Calcium/calmodulin-dependent protein kinase type II (unc-43), Caenorhabditis elegans

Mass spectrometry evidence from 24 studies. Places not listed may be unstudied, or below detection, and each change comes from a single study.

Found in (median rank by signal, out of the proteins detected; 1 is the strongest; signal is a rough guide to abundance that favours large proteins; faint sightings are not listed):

- young adult: #720 of 4900 (3 studies, 610 to 760)
- dauer larva: #770 of 3100 (1 study)
- whole animal: #970 of 4700 (4 studies, 620 to 1200)
- whole body: #1100 of 5100 (7 studies, 620 to 1800)
- L4 larva: #1200 of 6000 (1 study)
- whole organism: #1400 of 4100 (6 studies, 1200 to 1900)
- larva: #1300 of 3300 (1 study)
- gravid adult: #2000 of 3400 (1 study)

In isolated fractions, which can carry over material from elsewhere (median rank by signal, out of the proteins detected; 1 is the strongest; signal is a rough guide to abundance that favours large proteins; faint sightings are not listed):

- whole-animal lysate, insoluble fraction: #510 of 2700 (1 study)
- whole-animal lysate, soluble fraction: #730 of 4000 (1 study)
- L4 larva, mitochondria: #960 of 5900 (1 study)

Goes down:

- L3 larvae (exiting dauer) vs dauer larvae, in whole daf-2(e1370) mutant Caenorhabditis elegans larvae: 3.5-fold (n=3)

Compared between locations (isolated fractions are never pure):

- gonad vs intestine, tissue pooled from five worms, in Caenorhabditis elegans: 12-fold lower (n=4)